## JEQ12_000810, Extracellular matrix protein 1, Ovis aries [A0A836AM15]

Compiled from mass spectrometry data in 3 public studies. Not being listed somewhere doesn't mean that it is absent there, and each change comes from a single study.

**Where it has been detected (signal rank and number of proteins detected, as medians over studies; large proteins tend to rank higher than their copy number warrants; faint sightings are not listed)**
sperm — no. 130 of 580 (1 study)
liver — no. 2200 of 4800 (1 study)

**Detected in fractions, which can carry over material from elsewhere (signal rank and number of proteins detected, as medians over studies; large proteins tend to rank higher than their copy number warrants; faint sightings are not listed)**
amniotic epithelial cells, microvesicle-depleted culture medium — no. 380 of 2100 (1 study)
amniotic epithelial cells, culture medium — no. 510 of 2400 (1 study)